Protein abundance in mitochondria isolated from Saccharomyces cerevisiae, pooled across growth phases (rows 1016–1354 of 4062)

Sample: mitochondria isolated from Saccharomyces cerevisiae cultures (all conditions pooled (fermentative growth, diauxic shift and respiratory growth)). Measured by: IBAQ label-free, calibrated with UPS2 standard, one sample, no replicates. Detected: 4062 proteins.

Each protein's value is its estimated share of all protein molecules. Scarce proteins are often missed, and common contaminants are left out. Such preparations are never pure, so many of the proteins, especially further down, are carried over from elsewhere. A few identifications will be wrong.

Uncharacterized protein YGL108C (YGL108C) [P53139]: 55 ppm; Putative glucokinase-2 (EMI2) [Q04409]: 55 ppm; UV excision repair protein RAD23 (RAD23) [P32628]: 54 ppm; Coronin-like protein (CRN1) [Q06440]: 54 ppm; Cystathionine gamma-lyase (CYS3) [P31373]: 54 ppm; Serine palmitoyltransferase 2 (LCB2) [P40970]: 54 ppm; Altered inheritance of mitochondria protein 39, mitochondrial (AIM39) [Q08223]: 54 ppm; DNA-binding protein RAP1 (RAP1) [P11938]: 54 ppm; Autophagy-related protein 27 (ATG27) [P46989]: 54 ppm; SAGA complex/transcription factor TFIID complex subunit TAF9 (TAF9) [Q05027]: 54 ppm; Serine--tRNA ligase, cytoplasmic (SES1) [P07284]: 54 ppm; t-SNARE VTI1 (VTI1) [Q04338]: 54 ppm; Altered inheritance rate of mitochondria protein 25 (AIM25) [P47140]: 54 ppm; Guanine nucleotide-binding protein subunit beta (STE4) [P18851]: 54 ppm; T-complex protein 1 subunit gamma (CCT3) [P39077]: 54 ppm; Reticulon-like protein 2 (RTN2) [Q12443]: 54 ppm; Mitochondrial import inner membrane translocase subunit TIM21 (TIM21) [P53220]: 53 ppm.
Protein transport protein SEC22 (SEC22) [P22214]: 53 ppm; SAGA complex/transcription factor TFIID complex subunit TAF10 (TAF10) [Q12030]: 53 ppm; Seventh homolog of septin 1 (SHS1) [Q07657]: 53 ppm; Dihydrosphingosine 1-phosphate phosphatase LCB3 (LCB3) [P47013]: 53 ppm; Superoxide dismutase 1 copper chaperone (CCS1) [P40202]: 53 ppm; T-complex protein 1 subunit alpha (TCP1) [P12612]: 53 ppm; 3-hydroxy-3-methylglutaryl-coenzyme A reductase 2 (HMG2) [P12684]: 53 ppm; 1,3-beta-glucanosyltransferase GAS1 (GAS1) [P22146]: 53 ppm; DNA-directed RNA polymerases I and III subunit RPAC2 (RPC19) [P28000]: 52 ppm; Dol-P-Man:Man(7)GlcNAc(2)-PP-Dol alpha-1,6-mannosyltransferase (ALG12) [P53730]: 52 ppm; Mitochondrial chaperone BCS1 (BCS1) [P32839]: 52 ppm; Large ribosomal subunit protein eL22B (RPL22B) [P56628]: 52 ppm; MIOREX complex component 2 (COQ11) [Q05892]: 51 ppm; Signal recognition particle subunit SRP54 (SRP54) [P20424]: 51 ppm; Inner membrane mitoribosome receptor MBA1, mitochondrial (MBA1) [P38300]: 51 ppm; Isoleucine--tRNA ligase, mitochondrial (ISM1) [P48526]: 51 ppm; ATP-dependent permease PDR12 (PDR12) [Q02785]: 51 ppm.
Long-chain-fatty-acid--CoA ligase 2 (FAA2) [P39518]: 50 ppm; Repressible alkaline phosphatase (PHO8) [P11491]: 50 ppm; 26S proteasome regulatory subunit 7 homolog (RPT1) [P33299]: 50 ppm; Protein MEH1 (MEH1) [Q02205]: 50 ppm; Replication factor A protein 1 (RFA1) [P22336]: 50 ppm; Golgi to ER traffic protein 2 (GET2) [P40056]: 50 ppm; Alpha-1,2-mannosyltransferase ALG9 (ALG9) [P53868]: 50 ppm; Peptide methionine sulfoxide reductase (MXR1) [P40029]: 50 ppm; Mitochondrial translation optimization protein 1 (MTO1) [P53070]: 50 ppm; Proteasome subunit beta type-4 (PRE1) [P22141]: 50 ppm; Bifunctional purine biosynthesis protein ADE16 (ADE16) [P54113]: 49 ppm; Protein FMP25, mitochondrial (FMP25) [Q08023]: 49 ppm; Protein PAR32 (PAR32) [Q12515]: 49 ppm; Ubiquinone biosynthesis protein COQ9, mitochondrial (COQ9) [Q05779]: 49 ppm; Uncharacterized protein MRP8 (MRP8) [P35719]: 49 ppm; Iron transport multicopper oxidase FET5 (FET5) [P43561]: 49 ppm; Proteasome subunit alpha type-4 (PRE6) [P40303]: 49 ppm.
Golgi to ER traffic protein 1 (GET1) [P53192]: 49 ppm; Phosphatidate cytidylyltransferase (CDS1) [P38221]: 49 ppm; Coatomer subunit gamma (SEC21) [P32074]: 49 ppm; Protein kinase MCK1 (MCK1) [P21965]: 49 ppm; Uncharacterized mitochondrial carrier YPR011C (YPR011C) [Q12251]: 49 ppm; Polyamine transporter 4 (TPO4) [Q12256]: 49 ppm; LSM complex subunit LSM6 (LSM6) [Q06406]: 49 ppm; Tricalbin-3 (TCB3) [Q03640]: 48 ppm; Uncharacterized mitochondrial carrier YFR045W (YFR045W) [P43617]: 48 ppm; Phenylalanine--tRNA ligase beta subunit (FRS1) [P15624]: 48 ppm; Protein adenylyltransferase SelO, mitochondrial (FMP40) [Q08968]: 48 ppm; Protein SNQ2 (SNQ2) [P32568]: 48 ppm; Protein ECM25 (ECM25) [P32525]: 48 ppm; Inositol-3-phosphate synthase (INO1) [P11986]: 48 ppm; Protein PET100, mitochondrial (PET100) [P38958]: 48 ppm; Protein CWH43 (CWH43) [P25618]: 48 ppm; Sigma-like sequence protein 1, mitochondrial (SLS1) [P42900]: 48 ppm.
Mitochondrial division protein 1 (MDV1) [P47025]: 47 ppm; Uncharacterized protein YHR138C (YHR138C) [P38841]: 47 ppm; Small ribosomal subunit protein uS13m (SWS2) [P53937]: 47 ppm; LSM complex subunit LSM4 (LSM4) [P40070]: 47 ppm; Phosphatidylinositol 4,5-bisphosphate-binding protein SLM1 (SLM1) [P40485]: 47 ppm; Transaldolase NQM1 (NQM1) [P53228]: 47 ppm; Protein MSS2, mitochondrial (MSS2) [P40990]: 47 ppm; H/ACA ribonucleoprotein complex subunit GAR1 (GAR1) [P28007]: 47 ppm; Asparagine synthetase [glutamine-hydrolyzing] 1 (ASN1) [P49089]: 46 ppm; Protein HMF1 (HMF1) [P40037]: 46 ppm; Regulator of Ty1 transposition protein 102 (RTT102) [P53330]: 46 ppm; DNA-directed RNA polymerases I and III subunit RPAC1 (RPC40) [P07703]: 46 ppm; ADP-ribosylation factor-binding protein GGA2 (GGA2) [P38817]: 46 ppm; Importin subunit beta-4 (KAP123) [P40069]: 46 ppm; Nucleoporin NSP1 (NSP1) [P14907]: 46 ppm; Mannosyl-oligosaccharide glucosidase (CWH41) [P53008]: 46 ppm; rRNA methyltransferase 1, mitochondrial (MRM1) [P25270]: 45 ppm.
Pentamidine resistance factor, mitochondrial (PNT1) [P38969]: 45 ppm; 4-hydroxybenzoate polyprenyltransferase, mitochondrial (COQ2) [P32378]: 45 ppm; Asparagine synthetase [glutamine-hydrolyzing] 2 (ASN2) [P49090]: 45 ppm; Arginine--tRNA ligase, cytoplasmic (YDR341C) [Q05506]: 45 ppm; ER export of PMA1 protein 1 (EXP1) [Q07541]: 45 ppm; Suppressor protein SRP40 (SRP40) [P32583]: 45 ppm; Protein FUN14 (FUN14) [P18411]: 45 ppm; Fructose-1,6-bisphosphatase (FBP1) [P09201]: 45 ppm; Ornithine carbamoyltransferase (ARG3) [P05150]: 45 ppm; Probable proline--tRNA ligase, mitochondrial (AIM10) [P39965]: 45 ppm; Copper transport protein CTR1 (CTR1) [P49573]: 45 ppm; Phosphoglucomutase 2 (PGM2) [P37012]: 44 ppm; Eukaryotic translation initiation factor 2 subunit beta (SUI3) [P09064]: 44 ppm; Pre-mRNA-splicing factor NTC20 (NTC20) [P38302]: 44 ppm; Aspartate--tRNA ligase, mitochondrial (MSD1) [P15179]: 44 ppm; Tricalbin-2 (TCB2) [P48231]: 44 ppm; T-complex protein 1 subunit eta (CCT7) [P42943]: 44 ppm.
Zinc finger protein GIS2 (GIS2) [P53849]: 44 ppm; Eukaryotic translation initiation factor 3 subunit A (RPG1) [P38249]: 44 ppm; Leucine--tRNA ligase, cytoplasmic (CDC60) [P26637]: 44 ppm; GTP-binding protein RHO2 (RHO2) [P06781]: 44 ppm; 5'-3' exoribonuclease 1 (XRN1) [P22147]: 44 ppm; Coatomer subunit delta (RET2) [P43621]: 43 ppm; Elongation factor 1-gamma 1 (CAM1) [P29547]: 43 ppm; Guanine nucleotide-binding protein alpha-2 subunit (GPA2) [P10823]: 43 ppm; Protein transport protein SFT2 (SFT2) [P38166]: 43 ppm; Peptide chain release factor 1, mitochondrial (MRF1) [P30775]: 43 ppm; Peroxisomal adenine nucleotide transporter 1 (ANT1) [Q06497]: 43 ppm; Aromatic/aminoadipate aminotransferase 1 (ARO8) [P53090]: 42 ppm; Nucleoporin NDC1 (NDC1) [P32500]: 42 ppm; Endosomal protein P24B (EMP24) [P32803]: 42 ppm; C-4 methylsterol oxidase ERG25 (ERG25) [P53045]: 42 ppm; Amidophosphoribosyltransferase (ADE4) [P04046]: 42 ppm; Protein APA1 (APA1) [P16550]: 42 ppm.
DNA-directed RNA polymerase I subunit RPA135 (RPA135) [P22138]: 42 ppm; Guanylate kinase (GUK1) [P15454]: 42 ppm; Protein YSC84 (YSC84) [P32793]: 42 ppm; Protein ORM2 (ORM2) [Q06144]: 42 ppm; Atypical kinase COQ8, mitochondrial (COQ8) [P27697]: 42 ppm; Ubiquitin carboxyl-terminal hydrolase RPN11 (RPN11) [P43588]: 41 ppm; Actin-related protein 2/3 complex subunit 4 (ARC19) [P33204]: 41 ppm; ABC1 family protein MCP2 (MCP2) [Q06567]: 41 ppm; Glycerol-3-phosphate O-acyltransferase 2 (GPT2) [P36148]: 41 ppm; Heterogeneous nuclear rnp K-like protein 2 (HEK2) [P38199]: 41 ppm; Ribosome assembly protein RSM22, mitochondrial (RSM22) [P36056]: 41 ppm; ATP-dependent RNA helicase MRH4, mitochondrial (MRH4) [P53166]: 41 ppm; Factor arrest protein 8 (FAR8) [Q05040]: 41 ppm; Ribosome assembly factor MRT4 (MRT4) [P33201]: 41 ppm; Asparagine--tRNA ligase, mitochondrial (SLM5) [P25345]: 41 ppm; Histone H1 (HHO1) [P53551]: 41 ppm; MIOREX complex component 10 (MRX10) [Q05648]: 40 ppm.
Proteasome subunit alpha type-1 (SCL1) [P21243]: 40 ppm; Uncharacterized TLC domain-containing protein YPR114W (YPR114W) [Q06107]: 40 ppm; Thiosulfate sulfurtransferase TUM1 (TUM1) [Q08686]: 40 ppm; U3 small nucleolar RNA-associated protein 8 (UTP8) [P53276]: 40 ppm; Protein RFS1 (RFS1) [P38234]: 40 ppm; Phosphoribosylformylglycinamidine synthase (ADE6) [P38972]: 40 ppm; Tyrosine--tRNA ligase, cytoplasmic (TYS1) [P36421]: 40 ppm; 2-hydroxy-palmitic acid dioxygenase MPO1 (MPO1) [P25338]: 40 ppm; Reduced viability upon starvation protein 167 (RVS167) [P39743]: 40 ppm; Sphingolipid C4-hydroxylase SUR2 (SUR2) [P38992]: 40 ppm; Orotate phosphoribosyltransferase 1 (URA5) [P13298]: 40 ppm; Protein PET54 (PET54) [P10834]: 39 ppm; Uracil phosphoribosyltransferase (FUR1) [P18562]: 39 ppm; GTP-binding protein YPT10 (YPT10) [P38146]: 39 ppm; Uncharacterized membrane protein YGR026W (YGR026W) [P53217]: 39 ppm; rRNA biogenesis protein RRP5 (RRP5) [Q05022]: 39 ppm; ATP-dependent RNA helicase SUB2 (SUB2) [Q07478]: 39 ppm.
Mitochondrial 15S rRNA processing factor CCM1 (CCM1) [P48237]: 39 ppm; Protein PBDC1 homolog (YPL225W) [Q08971]: 39 ppm; Cytochrome c oxidase assembly protein COX11, mitochondrial (COX11) [P19516]: 39 ppm; Phospho-2-dehydro-3-deoxyheptonate aldolase, phenylalanine-inhibited (ARO3) [P14843]: 39 ppm; Acetyl-CoA acetyltransferase (ERG10) [P41338]: 39 ppm; Replication factor C subunit 5 (RFC5) [P38251]: 39 ppm; Argininosuccinate lyase (ARG4) [P04076]: 39 ppm; 26S proteasome regulatory subunit RPN2 (RPN2) [P32565]: 39 ppm; Coatomer subunit beta (SEC26) [P41810]: 39 ppm; Zinc-regulated transporter 1 (ZRT1) [P32804]: 39 ppm; Actin-related protein 2/3 complex subunit 1 (ARC40) [P38328]: 39 ppm; Probable alcohol acetyltransferase (IMO32) [P53219]: 39 ppm; Glucose-6-phosphate 1-epimerase (YMR099C) [Q03161]: 38 ppm; Sterol O-acyltransferase 2 (ARE2) [P53629]: 38 ppm; Vacuolar zinc transporter COT1 (COT1) [P32798]: 38 ppm; Nucleoporin SEH1 (SEH1) [P53011]: 38 ppm; DnaJ-related protein SCJ1 (SCJ1) [P25303]: 38 ppm.
Protein transport protein YIF1 (YIF1) [P53845]: 38 ppm; Casein kinase I homolog 1 (YCK1) [P23291]: 38 ppm; Oxysterol-binding protein homolog 6 (OSH6) [Q02201]: 38 ppm; Mitofusin FZO1 (FZO1) [P38297]: 38 ppm; Cytochrome oxidase assembly factor 4 (COA4) [Q05809]: 38 ppm; Iron transporter SMF3 (SMF3) [Q12078]: 38 ppm; Ribosome-interacting GTPase 1 (RBG1) [P39729]: 37 ppm; Ubiquinone biosynthesis monooxygenase COQ6, mitochondrial (COQ6) [P53318]: 37 ppm; Eukaryotic translation initiation factor 3 subunit J (HCR1) [Q05775]: 37 ppm; Ubiquitin-conjugating enzyme E2 1 (UBC1) [P21734]: 37 ppm; ARS-binding factor 1 (ABF1) [P14164]: 37 ppm; Low-affinity phosphate transporter PHO91 (PHO91) [P27514]: 37 ppm; Eukaryotic peptide chain release factor GTP-binding subunit (SUP35) [P05453]: 37 ppm; Casein kinase I homolog 2 (YCK2) [P23292]: 37 ppm; Ubiquitin-activating enzyme E1 1 (UBA1) [P22515]: 37 ppm; Iron-sulfur cluster assembly factor IBA57, mitochondrial (IBA57) [P47158]: 37 ppm; 26S proteasome regulatory subunit 6B homolog (RPT3) [P33298]: 37 ppm.
Ribosome assembly protein SQT1 (SQT1) [P35184]: 37 ppm; Peroxisomal membrane protein LPX1 (LPX1) [Q12405]: 37 ppm; GPI transamidase component GPI16 (GPI16) [P38875]: 37 ppm; Altered inheritance of mitochondria protein 46, mitochondrial (AIM46) [P38885]: 37 ppm; Eukaryotic translation initiation factor 3 subunit G (TIF35) [Q04067]: 37 ppm; Nucleosome assembly protein (NAP1) [P25293]: 37 ppm; Dipeptidyl aminopeptidase B (DAP2) [P18962]: 37 ppm; Actin-related protein 2/3 complex subunit 5 (ARC15) [P40518]: 36 ppm; Myosin-2 (MYO2) [P19524]: 36 ppm; Clathrin light chain (CLC1) [P17891]: 36 ppm; Intron-encoded RNA maturase bI4 (BI4) [P03879]: 36 ppm; Actin patches distal protein 1 (APD1) [P38281]: 36 ppm; 60S ribosome subunit biogenesis protein NIP7 (NIP7) [Q08962]: 36 ppm; Long chronological lifespan protein 2 (LCL2) [Q08045]: 36 ppm; Purine-cytosine permease FCY2 (FCY2) [P17064]: 36 ppm; Chromatin structure-remodeling complex protein RSC3 (RSC3) [Q06639]: 36 ppm; Glutamyl-tRNA(Gln) amidotransferase subunit F, mitochondrial (GTF1) [P53260]: 36 ppm.
Peptidyl-prolyl cis-trans isomerase ESS1 (ESS1) [P22696]: 36 ppm; 26S proteasome regulatory subunit 4 homolog (RPT2) [P40327]: 36 ppm; Transcription initiation factor TFIID subunit 2 (TAF2) [P23255]: 36 ppm; Clustered mitochondria protein 1 (CLU1) [Q03690]: 36 ppm; Oxysterol-binding protein homolog 7 (OSH7) [P38755]: 35 ppm; T-complex protein 1 subunit beta (CCT2) [P39076]: 35 ppm; GPI transamidase component GPI17 (GPI17) [Q04080]: 35 ppm; Stress protein DDR48 (DDR48) [P18899]: 35 ppm; Uncharacterized vacuolar membrane protein YML018C (YML018C) [Q03730]: 35 ppm; Putative pterin-4-alpha-carbinolamine dehydratase (YHL018W) [P38744]: 35 ppm; 26S proteasome subunit RPT4 (RPT4) [P53549]: 35 ppm; Alpha,alpha-trehalose-phosphate synthase [UDP-forming] 56 kDa subunit (TPS1) [Q00764]: 35 ppm; Histidinol-phosphate aminotransferase (HIS5) [P07172]: 35 ppm; Probable quinone oxidoreductase (ZTA1) [P38230]: 35 ppm; Mitochondrial chaperone TCM62 (TCM62) [P38228]: 35 ppm; 3-ketodihydrosphingosine reductase TSC10 (TSC10) [P38342]: 35 ppm; Iron transporter FTH1 (FTH1) [P38310]: 35 ppm.
T-complex protein 1 subunit delta (CCT4) [P39078]: 35 ppm; Protein EFR3 (EFR3) [Q03653]: 35 ppm; DER1-like family member protein 1 (DFM1) [Q12743]: 35 ppm; Golgi SNAP receptor complex member 1 (GOS1) [P38736]: 34 ppm; DNA-directed RNA polymerase I subunit RPA49 (RPA49) [Q01080]: 34 ppm; ATPase synthesis protein 25, mitochondrial (ATP25) [Q03153]: 34 ppm; Putative ATP-dependent helicase IRC3 (IRC3) [Q06683]: 34 ppm; Tubulin beta chain (TUB2) [P02557]: 34 ppm; 1,3-beta-glucan synthase component GSC2 (GSC2) [P40989]: 34 ppm; Anthranilate synthase component 1 (TRP2) [P00899]: 34 ppm; Hydroxymethylglutaryl-CoA synthase (ERG13) [P54839]: 34 ppm; Suppressor of kinetochore protein 1 (SKP1) [P52286]: 34 ppm; Eukaryotic translation initiation factor 2 subunit alpha (SUI2) [P20459]: 34 ppm; Arginine--tRNA ligase, mitochondrial (MSR1) [P38714]: 34 ppm; Isoleucine--tRNA ligase, cytoplasmic (ILS1) [P09436]: 34 ppm; Ribosome-releasing factor 2, mitochondrial (MEF2) [P39677]: 34 ppm; Altered inheritance of mitochondria protein 34, mitochondrial (AIM34) [Q03673]: 34 ppm.
Peroxisomal membrane protein PEX25 (PEX25) [Q02969]: 33 ppm; EH domain-containing and endocytosis protein 1 (EDE1) [P34216]: 33 ppm; Myo-inositol transporter 1 (ITR1) [P30605]: 33 ppm; Ribonucleoside-diphosphate reductase small chain 2 (RNR4) [P49723]: 33 ppm; LSM complex subunit LSM2 (LSM2) [P38203]: 33 ppm; V-type proton ATPase subunit H (VMA13) [P41807]: 33 ppm; Protein PBP4 (PBP4) [Q07362]: 33 ppm; Protein LST4 (LST4) [P34239]: 33 ppm; GTP:AMP phosphotransferase, mitochondrial (ADK2) [P26364]: 33 ppm; Cytochrome B pre-mRNA-processing protein 2 (CBP2) [P03874]: 33 ppm; Heat shock protein 70 homolog LHS1 (LHS1) [P36016]: 33 ppm; SAGA complex/transcription factor TFIID complex subunit TAF5 (TAF5) [P38129]: 32 ppm; H/ACA ribonucleoprotein complex subunit CBF5 (CBF5) [P33322]: 32 ppm; 2-hydroxyacyl-CoA lyase (PXP1) [P39994]: 32 ppm; Putative guanine nucleotide-exchange factor SED4 (SED4) [P25365]: 32 ppm; Mitochondrial magnesium exporter 1 (MME1) [Q03829]: 32 ppm; T-complex protein 1 subunit epsilon (CCT5) [P40413]: 32 ppm.
Target of rapamycin complex subunit LST8 (LST8) [P41318]: 32 ppm; 3-hydroxyanthranilate 3,4-dioxygenase (BNA1) [P47096]: 32 ppm; DNA polymerase epsilon subunit D (DPB4) [Q04603]: 32 ppm; Protein SLM4 (SLM4) [P38247]: 32 ppm; Pleiotropic ABC efflux transporter of multiple drugs (PDR5) [P33302]: 32 ppm; Eukaryotic translation initiation factor 3 subunit C (NIP1) [P32497]: 32 ppm; Cargo-transport protein YPP1 (YPP1) [P46951]: 32 ppm; Inner membrane assembly complex subunit 22 (INA22) [P40576]: 32 ppm; High temperature lethal protein 1 (HTL1) [Q9URQ5]: 32 ppm; GTP-binding protein RHO4 (RHO4) [Q00246]: 32 ppm; Putative uncharacterized protein YHR045W (YHR045W) [P38775]: 32 ppm; Phenylalanine--tRNA ligase alpha subunit (FRS2) [P15625]: 32 ppm; Cyclin-dependent kinase 1 (CDC28) [P00546]: 31 ppm; Proteasome subunit alpha type-3 (PRE9) [P23638]: 31 ppm; Phospholipid:diacylglycerol acyltransferase (LRO1) [P40345]: 31 ppm; NGG1-interacting factor 3 (NIF3) [P53081]: 31 ppm; Protein transport protein SFT1 (SFT1) [P43682]: 31 ppm.
Serine/threonine-protein kinase PRR1 (PRR1) [P28708]: 31 ppm; Phosphatidylinositol transfer protein CSR1 (CSR1) [Q06705]: 31 ppm; COX assembly mitochondrial protein (CMC1) [P36064]: 31 ppm; Alpha-1,3/1,6-mannosyltransferase ALG2 (ALG2) [P43636]: 31 ppm; ISWI chromatin-remodeling complex ATPase ISW1 (ISW1) [P38144]: 31 ppm; Cysteine--tRNA ligase (YNL247W) [P53852]: 31 ppm; Tubulin-specific chaperone A (RBL2) [P48606]: 31 ppm; Clathrin heavy chain (CHC1) [P22137]: 31 ppm; cAMP-dependent protein kinase regulatory subunit (BCY1) [P07278]: 31 ppm; tRNA N6-adenosine threonylcarbamoyltransferase, mitochondrial (QRI7) [P43122]: 31 ppm; Probable NADPH:adrenodoxin oxidoreductase, mitochondrial (ARH1) [P48360]: 31 ppm; Nucleotide exchange factor SIL1 (SIL1) [Q08199]: 30 ppm; Tropomyosin-1 (TPM1) [P17536]: 30 ppm; Translation machinery-associated protein 22 (TMA22) [P47089]: 30 ppm; L-2-aminoadipate reductase (LYS2) [P07702]: 30 ppm; Uncharacterized glycosyl hydrolase YBR056W (YBR056W) [P38081]: 30 ppm; Saccharolysin (PRD1) [P25375]: 30 ppm.
Probable intramembrane protease YKL100C (YKL100C) [P34248]: 30 ppm; Heat shock protein 42 (HSP42) [Q12329]: 30 ppm; Lysine--tRNA ligase, mitochondrial (MSK1) [P32048]: 30 ppm; Tyrosine-protein phosphatase CDC14 (CDC14) [Q00684]: 30 ppm; Putative Xaa-Pro aminopeptidase FRA1 (FRA1) [Q07825]: 30 ppm; Large ribosomal subunit protein bL34m (YDR115W) [Q04598]: 30 ppm; Chitobiosyldiphosphodolichol beta-mannosyltransferase (ALG1) [P16661]: 30 ppm; Protein THO1 (THO1) [P40040]: 30 ppm; Ammonia transport outward protein 3 (ATO3) [Q12359]: 30 ppm; Probable family 17 glucosidase SCW4 (SCW4) [P53334]: 30 ppm; 26S proteasome regulatory subunit RPN5 (RPN5) [Q12250]: 29 ppm; Casein kinase II subunit alpha (CKA1) [P15790]: 29 ppm; Aldehyde reductase YPR1 (YPR1) [Q12458]: 29 ppm; Uncharacterized transporter YBR287W (YBR287W) [P38355]: 29 ppm; Actin-related protein 4 (ARP4) [P80428]: 29 ppm; Sorting assembly machinery 37 kDa subunit (SAM37) [P50110]: 29 ppm; Carboxypeptidase Y (PRC1) [P00729]: 29 ppm.
SUR7 family protein FMP45 (FMP45) [Q07651]: 29 ppm; Chromatin structure-remodeling complex protein RSC6 (RSC6) [P25632]: 29 ppm; Uncharacterized protein YGL082W (YGL082W) [P53155]: 29 ppm; 26S proteasome regulatory subunit RPN1 (RPN1) [P38764]: 29 ppm; Peroxisomal protein 2 (PXP2) [P47148]: 29 ppm; Diphosphomevalonate decarboxylase (MVD1) [P32377]: 29 ppm; Thioredoxin reductase 2, mitochondrial (TRR2) [P38816]: 29 ppm; Large ribosomal subunit protein mL54 (MRPL37) [P36532]: 29 ppm; Chromatin structure-remodeling complex protein RSC58 (RSC58) [Q07979]: 28 ppm; Fumarate reductase 2 (OSM1) [P21375]: 28 ppm; Dolichyl-phosphate-mannose--protein mannosyltransferase 4 (PMT4) [P46971]: 28 ppm; Cytochrome B translational activator CBS2 (CBS2) [P14905]: 28 ppm; Protein transport protein BET1 (BET1) [P22804]: 28 ppm; Chromatin structure-remodeling complex subunit RSC9 (RSC9) [Q03124]: 28 ppm; NADPH-dependent aldose reductase GRE3 (GRE3) [P38715]: 28 ppm; Nucleoporin POM152 (POM152) [P39685]: 28 ppm; Proteasome subunit beta type-5 (PRE2) [P30656]: 28 ppm.
Actin cytoskeleton-regulatory complex protein PAN1 (PAN1) [P32521]: 28 ppm; Truncated non-functional calcium-binding mitochondrial carrier SAL1-1 (SAL1) [D6W196]: 28 ppm; Casein kinase II subunit beta (CKB1) [P43639]: 28 ppm; Glutamyl-tRNA(Gln) amidotransferase subunit B, mitochondrial (PET112) [P33893]: 28 ppm; Iron-sulfur assembly protein 1 (ISA1) [Q07821]: 28 ppm; Protein WHI3 (WHI3) [P34761]: 28 ppm; Chromatin structure-remodeling complex subunit RSC7 (NPL6) [P32832]: 28 ppm; 26S proteasome regulatory subunit RPN7 (RPN7) [Q06103]: 28 ppm; Mitochondrial metalloendopeptidase OMA1 (OMA1) [P36163]: 28 ppm; General amino-acid permease GAP1 (GAP1) [P19145]: 28 ppm; 6-phosphogluconolactonase 3 (SOL3) [P38858]: 28 ppm; Putative mitochondrial carnitine O-acetyltransferase (YAT1) [P80235]: 27 ppm; Deoxyhypusine hydroxylase (LIA1) [P47120]: 27 ppm; Deadenylation-dependent mRNA-decapping factor PAT1 (PAT1) [P25644]: 27 ppm; Ribose-5-phosphate isomerase (RKI1) [Q12189]: 27 ppm; Peroxisomal membrane protein PEX14 (PEX14) [P53112]: 27 ppm.